Probable cytochrome P450 4ac1 (Cyp4ac1) in Drosophila melanogaster [Q9VMS9]

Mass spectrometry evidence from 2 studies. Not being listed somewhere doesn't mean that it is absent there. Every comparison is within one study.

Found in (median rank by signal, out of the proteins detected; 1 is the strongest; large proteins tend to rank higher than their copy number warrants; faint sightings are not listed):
prepupa  #2900 of 6900 (1 study)
larva  #3300 of 5000 (1 study)

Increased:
POLγ exonuclease-deficient mtDNA mutator vs tamas wild-type control [fat body of third instar Drosophila melanogaster larvae]: 1.7-fold (n=4)
heterozygous atg2 mutation vs mtDNA mutator alone [whole third instar Drosophila melanogaster larvae]: 1.6-fold (n=4)

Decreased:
Lsp2 knockdown vs control [Drosophila melanogaster prepupae]: 1.5-fold (n=6)